**Homo sapiens A8K9C4 (Elongation factor 1-alpha)**

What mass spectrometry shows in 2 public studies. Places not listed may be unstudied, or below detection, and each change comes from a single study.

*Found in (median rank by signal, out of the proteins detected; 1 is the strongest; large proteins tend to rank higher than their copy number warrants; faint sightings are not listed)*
- liver perfusate  #95 of 170 (1 study)
- kidney perfusate  #140 of 310 (1 study)

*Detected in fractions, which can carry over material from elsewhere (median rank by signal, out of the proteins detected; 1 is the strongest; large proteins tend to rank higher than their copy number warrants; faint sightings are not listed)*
- RPE-1 cells, culture medium  #99 of 410 (1 study)